Title: Vcl vinculin isoform X1 in Cavia porcellus

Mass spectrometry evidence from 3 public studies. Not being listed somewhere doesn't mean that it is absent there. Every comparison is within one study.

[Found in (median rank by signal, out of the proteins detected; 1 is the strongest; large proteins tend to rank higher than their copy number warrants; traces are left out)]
* choroid	no. 13 of 6700 (1 study)
* sclera	no. 23 of 6100 (1 study)
* cochlea	no. 88 of 1300 (1 study)
* retina	no. 380 of 6600 (1 study)

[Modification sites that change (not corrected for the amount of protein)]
* S457 phosphorylation (XP_013012098.1): aortic constriction plus isoproterenol heart failure vs sham control [left ventricle free wall of guinea pig hearts]: 1.7-fold higher (n=4)
* S580 phosphorylation (XP_013012098.1): aortic constriction plus isoproterenol heart failure vs sham control [left ventricle free wall of guinea pig hearts]: 1.9-fold higher (n=4)
* S601 phosphorylation (XP_013012098.1): aortic constriction plus isoproterenol heart failure vs sham control [left ventricle free wall of guinea pig hearts]: 1.3-fold higher (n=4)
* S722 phosphorylation (XP_013012098.1): aortic constriction plus isoproterenol heart failure vs sham control [left ventricle free wall of guinea pig hearts]: 1.6-fold higher (n=4)
* S788 phosphorylation (XP_013012098.1): aortic constriction plus isoproterenol heart failure vs sham control [left ventricle free wall of guinea pig hearts]: 1.8-fold higher (n=4)
* T720 phosphorylation (XP_013012098.1): aortic constriction plus isoproterenol heart failure vs sham control [left ventricle free wall of guinea pig hearts]: 1.6-fold higher (n=4)